## TCDM_04713 (asparagine--tRNA ligase), Trypanosoma cruzi [V5DGS5]

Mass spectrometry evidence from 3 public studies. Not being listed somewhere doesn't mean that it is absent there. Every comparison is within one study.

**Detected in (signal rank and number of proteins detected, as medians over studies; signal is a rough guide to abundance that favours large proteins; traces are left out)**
- cultured cells (Trypanosoma cruzi with Rattus norvegicus) [#67 of 3100 (1 study)]
- cultured cells [#160 of 3200 (3 studies, 30 to 520)]
- cultured cells [#590 of 1900 (1 study)]

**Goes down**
- metacyclic trypomastigotes vs epimastigotes, in Trypanosoma cruzi Sylvio X10 metacyclic trypomastigotes purified from culture vs Trypanosoma cruzi Sylvio X10 epimastigotes from axenic culture: 1.3× (n=4)
- amastigotes vs epimastigotes, in Trypanosoma cruzi Sylvio X10 amastigotes purified from infected H9-C2 cardiomyocyte cultures vs Trypanosoma cruzi Sylvio X10 epimastigotes from axenic culture: 1.4× (n=4)